**AICAR versus untreated: conditioned medium of mouse C2C12 myotubes**

Differentiated mouse C2C12 myotubes in serum-free medium were treated with 0.5 mM AICAR or left untreated for 6 hours, and proteins in the conditioned medium were compared. AICAR is converted inside cells to ZMP, which mimics AMP and activates AMPK, a kinase that switches cells towards energy-producing and away from energy-consuming processes. AICAR also has AMPK-independent effects because ZMP is an intermediate of purine synthesis.

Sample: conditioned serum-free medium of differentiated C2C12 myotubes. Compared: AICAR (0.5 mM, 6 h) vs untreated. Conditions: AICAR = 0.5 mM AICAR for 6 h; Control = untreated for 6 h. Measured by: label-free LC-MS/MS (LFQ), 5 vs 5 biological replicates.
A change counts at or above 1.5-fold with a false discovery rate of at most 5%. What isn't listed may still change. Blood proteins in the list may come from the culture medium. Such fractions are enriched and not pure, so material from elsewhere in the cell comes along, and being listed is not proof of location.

Of 1201 proteins tested, 23 were higher and 24 lower in “AICAR” than in “Control”.

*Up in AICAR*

| Gene | Fold change |
| --- | --- |
| P4ha1 | 4.1x |
| Ganab | 3.1x |
| Hyou1 | 2.7x |
| Plod3 | 2.5x |
| Fkbp10 | 2.3x |
| Pdia3 | 2.3x |
| Dnajb11 | 2.2x |
| Plod2 | 2x |
| Col4a2 | 1.9x |
| Ppic | 1.9x |
| Plod1 | 1.9x |
| Hspa5 | 1.8x |
| Ahcy | 1.8x |
| Creld2 | 1.7x |
| Vasn | 1.7x |
| Mydgf | 1.6x |
| Lama2 | 1.6x |
| Hsp90b1 | 1.6x |
| Calr | 1.6x |
| Sdf4 | 1.5x |
| Col6a3 | 1.5x |
| Acaa2 | 1.5x |
| Pdia6 | 1.5x |

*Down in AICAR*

| Gene | Fold change |
| --- | --- |
| Crip1 | 3.1x |
| Cnbp | 2.8x |
| Epb41l2 | 2.3x |
| Csrp1 | 2.2x |
| Rhoc | 2.2x |
| Cilp | 2.1x |
| Mgp | 1.9x |
| Tppp3 | 1.9x |
| Col1a2 | 1.9x |
| Lasp1 | 1.8x |
| Hnrnpa1 | 1.8x |
| Spock2 | 1.8x |
| Dpysl3 | 1.7x |
| Hnrnpd | 1.7x |
| Tgfb1 | 1.7x |
| Tagln2 | 1.7x |
| Tgfb3 | 1.7x |
| Pdlim1 | 1.7x |
| Dbi | 1.6x |
| Col3a1 | 1.6x |
| Bgn | 1.6x |
| Marcks | 1.5x |
| Srsf2 | 1.5x |

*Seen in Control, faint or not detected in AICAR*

| Gene name | Replicates detected |
| --- | --- |
| Vamp5 | 4/5 |

Proteins that rise are largely ER-lumen chaperones and collagen-modifying enzymes, such as BiP (Hspa5), Hyou1, endoplasmin, calreticulin, PDIA3 and PDIA6, prolyl 4-hydroxylase and the lysyl hydroxylases PLOD1–3. Most of these are normally retained in the ER, so their greater presence in the medium may reflect altered ER retention or release rather than regulated secretion. Proteins that fall include collagens I and III, TGF-beta1 and TGF-beta3 proproteins, biglycan and the LIM-domain proteins CRIP1 and CSRP1.